## Saccharomyces cerevisiae ARG81 (Arginine metabolism regulation protein II)

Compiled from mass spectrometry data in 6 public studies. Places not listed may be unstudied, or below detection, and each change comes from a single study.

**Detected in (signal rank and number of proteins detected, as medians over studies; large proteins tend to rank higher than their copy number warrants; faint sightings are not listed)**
  cultured cells | rank 2200 of 4200 (3 studies, 1700 to 2800)

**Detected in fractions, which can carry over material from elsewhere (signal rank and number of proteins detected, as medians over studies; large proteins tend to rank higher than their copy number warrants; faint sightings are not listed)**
  cultured cells, chromatin | rank 920 of 4600 (1 study)

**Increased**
  whole cells of Saccharomyces cerevisiae strain BY4741 | oleate vs glucose as carbon source | 2.2-fold (n=4)

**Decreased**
  chromatin fraction of alpha-factor G1-arrested Saccharomyces cerevisiae cells | Zeocin vs untreated, in wild-type cells | 1.7-fold (n=3)
  clarified lysate of Saccharomyces cerevisiae BY4742 cells from log-phase culture | desiccated and rehydrated soluble fraction vs total lysate | quantified only in total lysate (n=3)